## YAH1 – Adrenodoxin homolog, mitochondrial, Saccharomyces cerevisiae [Q12184]

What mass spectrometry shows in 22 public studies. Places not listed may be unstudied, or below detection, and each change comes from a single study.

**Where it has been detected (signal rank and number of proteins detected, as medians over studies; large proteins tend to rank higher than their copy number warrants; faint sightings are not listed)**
cultured cells	no. 1400 of 3900 (19 studies, middle half 1100 to 2300)

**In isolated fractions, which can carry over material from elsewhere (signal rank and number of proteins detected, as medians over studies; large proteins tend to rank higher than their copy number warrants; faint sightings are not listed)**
cultured cells, mitochondria	no. 530 of 2800 (3 studies, 140 to 710)

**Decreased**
nitrogen limitation (C/N 30) vs carbon limitation, in Saccharomyces cerevisiae chemostat cultures at dilution rate 0.2 per hour: 1.8x (n=2)
nitrogen limitation (C/N 50) vs carbon limitation, in Saccharomyces cerevisiae chemostat cultures at dilution rate 0.2 per hour: 1.8x (n=2)
nitrogen limitation (C/N 115) vs carbon limitation, in Saccharomyces cerevisiae chemostat cultures at dilution rate 0.2 per hour: 3.3x (n=2)
10 h vs 0 h in sporulation medium, in diploid SK1 budding yeast cells: 1.7x (n=3)